== NCU03108 (Glutamate carboxypeptidase), Neurospora crassa [Q7SFY6] ==

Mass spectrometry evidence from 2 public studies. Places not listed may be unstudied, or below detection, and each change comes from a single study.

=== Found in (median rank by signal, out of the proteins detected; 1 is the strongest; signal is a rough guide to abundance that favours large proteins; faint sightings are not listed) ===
  cultured cells	no. 670 of 3600 (1 study)
  mycelium	no. 820 of 3600 (1 study)
  conidia	no. 1100 of 3600 (1 study)